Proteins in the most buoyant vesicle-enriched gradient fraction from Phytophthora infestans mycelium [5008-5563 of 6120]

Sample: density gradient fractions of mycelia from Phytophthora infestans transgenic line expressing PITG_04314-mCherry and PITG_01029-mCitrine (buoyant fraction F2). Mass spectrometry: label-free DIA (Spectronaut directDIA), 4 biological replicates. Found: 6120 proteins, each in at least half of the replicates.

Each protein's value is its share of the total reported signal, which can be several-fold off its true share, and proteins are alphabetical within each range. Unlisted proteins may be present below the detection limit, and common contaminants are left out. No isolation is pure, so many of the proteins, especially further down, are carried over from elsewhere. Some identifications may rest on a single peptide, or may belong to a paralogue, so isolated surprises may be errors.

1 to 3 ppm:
gene	protein
PITG_00197	conserved hypothetical protein
PITG_00324	neutral ceramidase, putative
PITG_00674	carbonic anhydrase, putative
PITG_00778	conserved hypothetical protein
PITG_00819	conserved hypothetical protein
PITG_00858	serine/threonine protein kinase
PITG_00940	pre-mRNA polyadenylation factor, putative
PITG_00982	conserved hypothetical protein
PITG_00990	conserved hypothetical protein
PITG_00999	protein kinase, putative
PITG_01152	conserved hypothetical protein
PITG_01424	conserved hypothetical protein
PITG_01706	conserved hypothetical protein
PITG_01784	conserved hypothetical protein
PITG_01898	conserved hypothetical protein
PITG_02231	conserved hypothetical protein
PITG_02291	conserved hypothetical protein
PITG_02392	conserved hypothetical protein
PITG_02527	histone H2A variant 1
PITG_02540	integrator complex subunit, putative
PITG_02608	autophagy-related protein, putative
PITG_02782	conserved hypothetical protein
PITG_02814	conserved hypothetical protein
PITG_03260	conserved hypothetical protein
PITG_03372	conserved hypothetical protein
PITG_03399	histidyl-tRNA synthetase, putative
PITG_03490	conserved hypothetical protein
PITG_03506	conserved hypothetical protein
PITG_03571	phosphatidylinositol kinase (PIK-L3)
PITG_03573	conserved hypothetical protein
PITG_03766	conserved hypothetical protein
PITG_03844	conserved hypothetical protein
PITG_04372	conserved hypothetical protein
PITG_04394	conserved hypothetical protein
PITG_04401	conserved hypothetical protein
PITG_04419	conserved hypothetical protein
PITG_04633	sulfatase-like protein
PITG_04675	conserved hypothetical protein
PITG_04917	anaphase-promoting complex subunit, putative
PITG_05010	conserved hypothetical protein
PITG_05274	conserved hypothetical protein
PITG_05357	conserved hypothetical protein
PITG_05509	conserved hypothetical protein
PITG_05541	dolichyl pyrophosphate Man9GlcNAc2 alpha-1,3-glucosyltransferase, putative
PITG_05593	conserved hypothetical protein
PITG_05674	peroxisome assembly protein, putative
PITG_06120	conserved hypothetical protein
PITG_06321	conserved hypothetical protein
PITG_06350	conserved hypothetical protein
PITG_06651	adiponectin receptor protein, putative
PITG_06679	casein kinase II subunit beta
PITG_06808	trehalase, putative
PITG_06935	HSF-type DNA-binding, putative
PITG_07034	myosin-like protein
PITG_07063	conserved hypothetical protein
PITG_07118	conserved hypothetical protein
PITG_07175	conserved hypothetical protein
PITG_07215	protein kinase
PITG_07260	conserved hypothetical protein
PITG_07848	conserved hypothetical protein
PITG_07884	XTP3-transactivated gene A protein
PITG_07894	sulfatase-like protein
PITG_08036	conserved hypothetical protein
PITG_08178	conserved hypothetical protein
PITG_08455	conserved hypothetical protein
PITG_08769	demethylmenaquinone methyltransferase, putative
PITG_08873	conserved hypothetical protein
PITG_09169	protease inhibitor EpiC1
PITG_09386	aquaporin, putative
PITG_09401	pre-mRNA-splicing factor ini1
PITG_09403	hypothetical protein
PITG_09555	ubiquitin-ribosomal fusion protein, putative
PITG_09795	conserved hypothetical protein
PITG_09878	conserved hypothetical protein
PITG_09967	conserved hypothetical protein
PITG_10065	conserved hypothetical protein
PITG_10139	alkaline phytoceramidase (aPHC), putative
PITG_10444	tRNA(Ile)-lysidine synthase, putative
PITG_10650	hypothetical protein
PITG_11197	myosin-like protein
PITG_11497	transcriptional regulator ATRX
PITG_11783	conserved hypothetical protein
PITG_11806	vacuolar protein sorting-associated protein 26B-A
PITG_11877	conserved hypothetical protein
PITG_12164	conserved hypothetical protein
PITG_12278	sterol O-acyltransferase, putative
PITG_12469	conserved hypothetical protein
PITG_12482	serine protease family S28, putative
PITG_12496	conserved hypothetical protein
PITG_12641	Crinkler (CRN) family protein
PITG_13097	conserved hypothetical protein
PITG_13114	elicitin-like protein
PITG_13317	conserved hypothetical protein
PITG_13615	dimethyladenosine transferase, putative
PITG_13785	conserved hypothetical protein
PITG_13819	conserved hypothetical protein
PITG_13896	conserved hypothetical protein
PITG_14138	glycoside hydrolase, putative
PITG_14632	conserved hypothetical protein
PITG_14885	DNA-directed RNA polymerase II 19 kDa polypeptide
PITG_14893	conserved hypothetical protein
PITG_15669	conserved hypothetical protein
PITG_15838	conserved hypothetical protein
PITG_16131	conserved hypothetical protein
PITG_16208	conserved hypothetical protein
PITG_16278	conserved hypothetical protein
PITG_16375	conserved hypothetical protein
PITG_16487	cell 5A endo-1,4-betaglucanase, putative
PITG_16556	elongation factor Tu GTP-binding domain-containing protein, putative
PITG_16562	conserved hypothetical protein
PITG_16928	conserved hypothetical protein
PITG_17057	insulin-degrading enzyme-like protein
PITG_17454	conserved hypothetical protein
PITG_17601	conserved hypothetical protein
PITG_17660	Amino Acid-Polyamine-Organocation (APC) Family
PITG_17767	conserved hypothetical protein
PITG_19115	importin-like protein
PITG_19313	conserved hypothetical protein
PITG_20017	diacylglycerol O-acyltransferase, putative
PITG_20213	guanine nucleotide-binding protein
PITG_20400	conserved hypothetical protein
PITG_20780	
PITG_20846	conserved hypothetical protein
PITG_20893	conserved hypothetical protein
PITG_21351	conserved hypothetical protein
PITG_22828	secreted RxLR effector peptide protein, putative
PITG_23273	Crinkler (CRN) family protein

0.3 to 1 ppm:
gene_name	name
PITG_00140	chromodomain-helicase-DNA-binding protein, putative
PITG_00162	protein kinase
PITG_00174	hypothetical protein
PITG_00232	conserved hypothetical protein
PITG_00275	Iron(III)-zinc(II) purple acid phosphatase, putative
PITG_00281	Major Facilitator Superfamily (MFS)
PITG_00381	serine protease family S54, putative
PITG_00399	nuclear ribonuclease Z, putative
PITG_00413	Proton-dependent Oligopeptide Transporter (POT) Family
PITG_00423	conserved hypothetical protein
PITG_00500	conserved hypothetical protein
PITG_00516	conserved hypothetical protein
PITG_00536	pre-mRNA-splicing factor CWC25-like protein
PITG_00558	tRNA pseudouridine synthase, putative
PITG_00575	elongator complex protein 1, putative
PITG_00620	kinesin-like protein
PITG_00685	conserved hypothetical protein
PITG_00704	conserved hypothetical protein
PITG_00735	conserved hypothetical protein
PITG_00806	conserved hypothetical protein
PITG_00853	conserved hypothetical protein
PITG_00932	conserved hypothetical protein
PITG_00936	conserved hypothetical protein
PITG_00942	conserved hypothetical protein
PITG_00957	NPP1-like protein
PITG_01102	conserved hypothetical protein
PITG_01123	conserved hypothetical protein
PITG_01154	gamma-tubulin complex component, putative
PITG_01174	conserved hypothetical protein
PITG_01215	ribosomal large subunit pseudouridine synthase F, putative
PITG_01243	conserved hypothetical protein
PITG_01286	hypothetical protein
PITG_01296	D-Tyr-tRNA(Tyr) deacylase
PITG_01297	conserved hypothetical protein
PITG_01439	conserved hypothetical protein
PITG_01504	protein phosphatase PP2A regulatory subunit B
PITG_01507	conserved hypothetical protein
PITG_01659	conserved hypothetical protein
PITG_01710	conserved hypothetical protein
PITG_01720	conserved hypothetical protein
PITG_01722	conserved hypothetical protein
PITG_01825	conserved hypothetical protein
PITG_01884	Crinkler (CRN) family protein
PITG_01902	conserved hypothetical protein
PITG_01926	conserved hypothetical protein
PITG_01929	conserved hypothetical protein
PITG_01930	conserved hypothetical protein
PITG_01961	DCN1-like protein
PITG_01962	conserved hypothetical protein
PITG_01981	conserved hypothetical protein
PITG_02052	conserved hypothetical protein
PITG_02093	pre-rRNA-processing protein ESF2
PITG_02144	conserved hypothetical protein
PITG_02178	conserved hypothetical protein
PITG_02274	peroxisomal trans-2-enoyl-CoA reductase, putative
PITG_02288	conserved hypothetical protein
PITG_02330	conserved hypothetical protein
PITG_02373	conserved hypothetical protein
PITG_02440	conserved hypothetical protein
PITG_02453	conserved hypothetical protein
PITG_02552	conserved hypothetical protein
PITG_02626	conserved hypothetical protein
PITG_02651	sodium/glucose cotransporter, putative
PITG_02665	animal inward rectifier K channel (IRK-C) family protein
PITG_02679	conserved hypothetical protein
PITG_02706	
PITG_02749	conserved hypothetical protein
PITG_02791	conserved hypothetical protein
PITG_02851	conserved hypothetical protein
PITG_02863	conserved hypothetical protein
PITG_02888	conserved hypothetical protein
PITG_02953	conserved hypothetical protein
PITG_02976	conserved hypothetical protein
PITG_02977	conserved hypothetical protein
PITG_02990	conserved hypothetical protein
PITG_03005	conserved hypothetical protein
PITG_03017	integrator complex subunit, putative
PITG_03040	conserved hypothetical protein
PITG_03056	DNA polymerase I, putative
PITG_03083	nuclease precursor
PITG_03103	conserved hypothetical protein
PITG_03114	conserved hypothetical protein
PITG_03158	tRNA isopentenyltransferase, putative
PITG_03159	conserved hypothetical protein
PITG_03233	conserved hypothetical protein
PITG_03236	conserved hypothetical protein
PITG_03259	conserved hypothetical protein
PITG_03265	Monovalent Cation:Proton Antiporter-1 (CPA1) Family
PITG_03272	conserved hypothetical protein
PITG_03273	conserved hypothetical protein
PITG_03276	U4/U6.U5 tri-snRNP-associated protein, putative
PITG_03345	peptidyl-prolyl cis-trans isomerase E, putative
PITG_03359	conserved hypothetical protein
PITG_03396	conserved hypothetical protein
PITG_03480	conserved hypothetical protein
PITG_03499	phosphopantothenoylcysteine decarboxylase, putative
PITG_03500	chromodomain-helicase-DNA-binding protein 1
PITG_03525	cleavage induced serine protease family S33, putative
PITG_03563	conserved hypothetical protein
PITG_03576	RNA (guanine-9-)-methyltransferase domain-containing protein, putative
PITG_03587	Mitochondrial Protein Translocase (MPT) Family
PITG_03603	conserved hypothetical protein
PITG_03660	60S ribosomal protein L6, putative
PITG_03682	conserved hypothetical protein
PITG_03715	conserved hypothetical protein
PITG_03756	kinesin-like protein
PITG_03797	conserved hypothetical protein
PITG_03864	myotubularin-like protein
PITG_03886	equilibrative Nucleoside Transporter (ENT) family
PITG_03944	conserved hypothetical protein
PITG_03954	conserved hypothetical protein
PITG_03960	conserved hypothetical protein
PITG_03989	conserved hypothetical protein
PITG_04027	transmembrane protein, putative
PITG_04059	conserved hypothetical protein
PITG_04179	condensin-2 complex subunit H2, putative
PITG_04227	conserved hypothetical protein
PITG_04335	AP-2 complex subunit alpha, putative
PITG_04491	conserved hypothetical protein
PITG_04512	conserved hypothetical protein
PITG_04532	conserved hypothetical protein
PITG_04539	conserved hypothetical protein
PITG_04560	conserved hypothetical protein
PITG_04647	conserved hypothetical protein
PITG_04664	conserved hypothetical protein
PITG_04674	conserved hypothetical protein
PITG_04676	conserved hypothetical protein
PITG_04695	conserved hypothetical protein
PITG_04699	conserved hypothetical protein
PITG_04786	conserved hypothetical protein
PITG_04805	crinkler (CRN) family protein, putative
PITG_04857	impact-like protein
PITG_04928	conserved hypothetical protein
PITG_04935	calcineurin-like phosphoesterase, putative
PITG_04941	RNA polymerase II subunit A C-terminal domain phosphatase, putative
PITG_04947	conserved hypothetical protein
PITG_04970	conserved hypothetical protein
PITG_04973	conserved hypothetical protein
PITG_04992	arginyl-tRNA synthetase, putative
PITG_05170	serine protease family S09X, putative
PITG_05175	conserved hypothetical protein
PITG_05233	CLIP-associating protein, putative
PITG_05244	conserved hypothetical protein
PITG_05259	DNA excision repair protein ERCC-6
PITG_05290	myosin-like protein
PITG_05297	conserved hypothetical protein
PITG_05328	conserved hypothetical protein
PITG_05368	conserved hypothetical protein
PITG_05376	mitogen-activated protein kinase organizer, putative
PITG_05379	conserved hypothetical protein
PITG_05461	mitotic spindle assembly checkpoint protein MAD1, putative
PITG_05486	acyl-CoA dehydrogenase/oxidase
PITG_05518	hypothetical protein
PITG_05545	conserved hypothetical protein
PITG_05556	D-lactate dehydrogenase, putative
PITG_05557	Drug/Metabolite Transporter (DMT) Superfamily
PITG_05618	phosphatidylinositol 4-phosphate 5-kinase (PIPK-D3/GPCR-PIPK)
PITG_05623	conserved hypothetical protein
PITG_05653	protein kinase, putative
PITG_05692	histone-lysine N-methyltransferase, putative
PITG_05696	NAD-dependent glycerol-3-phosphate dehydrogenase
PITG_05760	conserved hypothetical protein
PITG_05843	conserved hypothetical protein
PITG_05867	sister chromatid cohesion protein DCC1, putative
PITG_05888	conserved hypothetical protein
PITG_05907	conserved hypothetical protein
PITG_06005	ATP-binding Cassette (ABC) superfamily
PITG_06148	conserved hypothetical protein
PITG_06204	conserved hypothetical protein
PITG_06218	conserved hypothetical protein
PITG_06259	calcium/calmodulin-dependent protein kinase, putative
PITG_06426	conserved hypothetical protein
PITG_06501	conserved hypothetical protein
PITG_06631	conserved hypothetical protein
PITG_06672	P-type ATPase (P-ATPase) Superfamily
PITG_06724	conserved hypothetical protein
PITG_06760	conserved hypothetical protein
PITG_06781	conserved hypothetical protein
PITG_06782	serine protease family S33, putative
PITG_06794	putative methyltransferase METT10D
PITG_06800	conserved hypothetical protein
PITG_06813	conserved hypothetical protein
PITG_06834	folate-Biopterin Transporter (FBT) family
PITG_06913	conserved hypothetical protein
PITG_06947	trimethylguanosine synthase
PITG_06982	short chain dehydrogenase, putative
PITG_07026	conserved hypothetical protein
PITG_07042	conserved hypothetical protein
PITG_07084	Major Facilitator Superfamily (MFS)
PITG_07100	conserved hypothetical protein
PITG_07257	conserved hypothetical protein
PITG_07262	conserved hypothetical protein
PITG_07355	cleavage induced hypothetical protein
PITG_07574	conserved hypothetical protein
PITG_07578	predicted GPI-anchored protein
PITG_07826	hypothetical protein
PITG_07829	exosome complex exonuclease RRP43, putative
PITG_07946	conserved hypothetical protein
PITG_07973	Voltage-gated Ion Channel (VIC) Superfamily
PITG_07976	conserved hypothetical protein
PITG_08028	cohesin subunit, putative
PITG_08035	DNA repair protein radA
PITG_08083	conserved hypothetical protein
PITG_08093	conserved hypothetical protein
PITG_08200	neuroguidin-like protein
PITG_08309	myosin-like protein
PITG_08333	conserved hypothetical protein
PITG_08396	conserved hypothetical protein
PITG_08403	conserved hypothetical protein
PITG_08430	conserved hypothetical protein
PITG_08432	diacylglycerol O-acyltransferase, putative
PITG_08467	diacylglycerol O-acyltransferase, putative
PITG_08503	conserved hypothetical protein
PITG_08543	conserved hypothetical protein
PITG_08544	Solute:Sodium Symporter (SSS) Family
PITG_08553	calcium/calmodulin dependent protein kinase, putative
PITG_08567	conserved hypothetical protein
PITG_08733	conserved hypothetical protein
PITG_08785	conserved hypothetical protein
PITG_08801	conserved hypothetical protein
PITG_08826	conserved hypothetical protein
PITG_08886	DEAD/DEAH box RNA helicase, putative
PITG_08955	GTP cyclohydrolase I
PITG_08970	conserved hypothetical protein
PITG_09067	M96 mating-specific protein family
PITG_09234	cysteinyl-tRNA synthetase, putative
PITG_09244	conserved hypothetical protein
PITG_09584	hypothetical protein
PITG_09609	conserved hypothetical protein
PITG_09748	CUG-BP- and ETR-3-like factor, putative
PITG_09816	conserved hypothetical protein
PITG_09819	conserved hypothetical protein
PITG_09824	metalloprotease family M12A, putative
PITG_09852	conserved hypothetical protein
PITG_09921	conserved hypothetical protein
PITG_09940	conserved hypothetical protein
PITG_10040	conserved hypothetical protein
PITG_10069	conserved hypothetical protein
PITG_10088	conserved hypothetical protein
PITG_10097	conserved hypothetical protein
PITG_10248	secreted RxLR effector peptide protein, putative
PITG_10255	polygalacturonase, putative
PITG_10274	acetyltransferase (GNAT) family, putative
PITG_10284	cellulose binding elicitor lectin (CBEL), putative
PITG_10288	conserved hypothetical protein
PITG_10290	alcohol dehydrogenase, putative
PITG_10330	conserved hypothetical protein
PITG_10405	conserved hypothetical protein
PITG_10423	conserved hypothetical protein
PITG_10457	RNA-dependent RNA Polymerase1 (RDR1)
PITG_10471	conserved hypothetical protein
PITG_10514	kinesin-like protein
PITG_10595	delta-1-pyrroline-5-carboxylate reductase, putative
PITG_10688	conserved hypothetical protein
PITG_10739	conserved hypothetical protein
PITG_10898	conserved hypothetical protein
PITG_11035	transmembrane protein, putative
PITG_11187	malate synthase, putative
PITG_11206	conserved hypothetical protein
PITG_11273	ubiquitin-specific protease, putative
PITG_11364	conserved hypothetical protein
PITG_11463	carbohydrate-binding protein, putative
PITG_11464	pairing protein 2 family protein
PITG_11521	Zinc (Zn2)-Iron (Fe2) Permease (ZIP) Family
PITG_11594	ubiquitin family protein, putative
PITG_11698	conserved hypothetical protein
PITG_11752	protein phosphatase 1L-like protein
PITG_11753	conserved hypothetical protein
PITG_11822	conserved hypothetical protein
PITG_11944	conserved hypothetical protein
PITG_12050	queuine tRNA-ribosyltransferase
PITG_12124	protein phosphatase 2C, putative
PITG_12229	DNA repair endonuclease XPF, putative
PITG_12234	phosphatidic acid phosphatase
PITG_12297	conserved hypothetical protein
PITG_12304	TATA-box-binding protein, putative
PITG_12454	GTP-binding protein, putative
PITG_12521	vacuolar protein sorting-associated protein 35, putative
PITG_12566	hypothetical protein
PITG_12595	conserved hypothetical protein
PITG_12668	conserved hypothetical protein
PITG_12675	sedoheptulokinase, putative
PITG_12855	conserved hypothetical protein
PITG_12877	DNA-directed RNA polymerase I, II, and III subunit RPABC2, putative
PITG_12914	inositol polyphosphate 5-phosphatase, putative
PITG_12946	hydroxyacylglutathione hydrolase
PITG_13022	inorganic phosphate transporter, putative
PITG_13113	conserved hypothetical protein
PITG_13160	conserved hypothetical protein
PITG_13184	mucolipin-like protein
PITG_13188	conserved hypothetical protein
PITG_13273	conserved hypothetical protein
PITG_13281	conserved hypothetical protein
PITG_13307	conserved hypothetical protein
PITG_13340	Folate-Biopterin Transporter (FBT) Family
PITG_13345	conserved hypothetical protein
PITG_13347	IMP-specific 5'-nucleotidase, putative
PITG_13368	cyclin-like protein
PITG_13447	conserved hypothetical protein
PITG_13486	dTDP-D-glucose 4,6-dehydratase, putative
PITG_13548	conserved hypothetical protein
PITG_13658	methionine aminopeptidase, putative
PITG_13664	conserved hypothetical protein
PITG_13698	crinkler (CRN) family protein, putative
PITG_13712	conserved hypothetical protein
PITG_13715	transmembrane protein, putative
PITG_13721	alpha
PITG_13765	conserved hypothetical protein
PITG_13792	ribonuclease H2 subunit A, putative
PITG_13920	phosphatidylinositol kinase (PIK-D)
PITG_13969	conserved hypothetical protein
PITG_14044	transcription initiation factor TFIID subunit 2, putative
PITG_14099	conserved hypothetical protein
PITG_14151	conserved hypothetical protein
PITG_14172	conserved hypothetical protein
PITG_14197	conserved hypothetical protein
PITG_14255	hypothetical protein
PITG_14276	conserved hypothetical protein
PITG_14390	conserved hypothetical protein
PITG_14413	protein kinase, putative
PITG_14440	conserved hypothetical protein
PITG_14452	conserved hypothetical protein
PITG_14465	conserved hypothetical protein
PITG_14496	conserved hypothetical protein
PITG_14585	conserved hypothetical protein
PITG_14636	COP9 signalosome complex subunit, putative
PITG_14643	conserved hypothetical protein
PITG_14724	hypothetical protein
PITG_14847	conserved hypothetical protein
PITG_14861	conserved hypothetical protein
PITG_14889	histone arginine demethylase, putative
PITG_14989	conserved hypothetical protein
PITG_15016	conserved hypothetical protein
PITG_15119	Multidrug/Oligosaccharidyl-lipid/Polysaccharide (MOP) Flippase Superfamily
PITG_15244	ATP-binding Cassette (ABC) Superfamily
PITG_15329	conserved hypothetical protein
PITG_15357	conserved hypothetical protein
PITG_15365	conserved hypothetical protein
PITG_15399	conserved hypothetical protein
PITG_15473	conserved hypothetical protein
PITG_15575	splicing factor 3B subunit 4
PITG_15655	conserved hypothetical protein
PITG_15746	SCP-like extracellular protein, putative
PITG_15762	conserved hypothetical protein
PITG_15872	conserved hypothetical protein
PITG_15969	conserved hypothetical protein
PITG_16003	conserved hypothetical protein
PITG_16053	conserved hypothetical protein
PITG_16060	conserved hypothetical protein
PITG_16066	conserved hypothetical protein
PITG_16212	conserved hypothetical protein
PITG_16235	secreted RxLR effector peptide protein, putative
PITG_16331	conserved hypothetical protein
PITG_16380	2',5'-phosphodiesterase, putative
PITG_16439	conserved hypothetical protein
PITG_16468	conserved hypothetical protein
PITG_16506	conserved hypothetical protein
PITG_16686	conserved hypothetical protein
PITG_16687	conserved hypothetical protein
PITG_16698	DNA polymerase alpha/epsilon subunit B, putative
PITG_16801	conserved hypothetical protein
PITG_16810	conserved hypothetical protein
PITG_16927	conserved hypothetical protein
PITG_16999	conserved hypothetical protein
PITG_17022	UDP-N-acetylglucosamine-dolichyl-phosphate N-acetylglucosaminephosphotransferase, putative
PITG_17036	conserved hypothetical protein
PITG_17075	conserved hypothetical protein
PITG_17109	CCAAT-binding transcription factor, putative
PITG_17347	conserved hypothetical protein
PITG_17363	conserved hypothetical protein
PITG_17370	conserved hypothetical protein
PITG_17409	conserved hypothetical protein
PITG_17439	Ca2 :Cation Antiporter (CaCA) Family
PITG_17483	conserved hypothetical protein
PITG_17496	glycoside hydrolase, putative
PITG_17560	conserved hypothetical protein
PITG_17731	conserved hypothetical protein
PITG_17768	retinol dehydrogenase, putative
PITG_17879	conserved hypothetical protein
PITG_17895	conserved hypothetical protein
PITG_18010	conserved hypothetical protein
PITG_18015	glycosyl transferase, putative
PITG_18057	conserved hypothetical protein
PITG_18105	putative GPI mannosyltransferase
PITG_18183	maltose O-acetyltransferase
PITG_18243	conserved hypothetical protein
PITG_18523	conserved hypothetical protein
PITG_18584	conserved hypothetical protein
PITG_18642	conserved hypothetical protein
PITG_18727	DNA-directed RNA polymerase II subunit J
PITG_18734	Amino Acid/Auxin Permease (AAAP) Family
PITG_18750	conserved hypothetical protein
PITG_18751	peroxisome assembly protein, putative
PITG_18868	tRNA-dihydrouridine synthase, putative
PITG_18892	conserved hypothetical protein
PITG_18940	ATP-binding Cassette (ABC) Superfamily
PITG_18950	conserved hypothetical protein
PITG_19036	serine/threonine-protein phosphatase ppe1
PITG_19147	conserved hypothetical protein
PITG_19153	conserved hypothetical protein
PITG_19350	formin-homology 2 domain-containing protein
PITG_19428	prephenate dehydratase, putative
PITG_19436	sister chromatid cohesion protein PDS5
PITG_19466	conserved hypothetical protein
PITG_19770	serine protease family S26A, putative
PITG_19790	patatin-like phospholipase, putative
PITG_19856	conserved hypothetical protein
PITG_19865	carboxyvinyl-carboxyphosphonate phosphorylmutase, putative
PITG_20034	methyltransferase domain-containing protein, putative
PITG_20154	conserved hypothetical protein
PITG_20158	conserved hypothetical protein
PITG_20317	GTP-dependent nucleic acid-binding protein engD, putative
PITG_20324	conserved hypothetical protein
PITG_20714	putative E3 ubiquitin-protein ligase MARCH6 (membrane-associated RING finger protein 6), putative
PITG_21054	conserved hypothetical protein
PITG_21178	conserved hypothetical protein
PITG_21214	hydroxymethylglutaryl-CoA synthase
PITG_21313	glucokinase, putative
PITG_21328	hypothetical protein
PITG_21727	conserved hypothetical protein
PITG_22105	conserved hypothetical protein
PITG_22171	kazal-type serine protease inhibitor, putative
PITG_22538	conserved hypothetical protein
PITG_22555	conserved hypothetical protein
PITG_22625	conserved hypothetical protein
PITG_22662	cyclin-dependent kinase, putative
PITG_22666	conserved hypothetical protein
PITG_22715	serine/threonine protein kinase
PITG_23035	secreted RxLR effector peptide protein, putative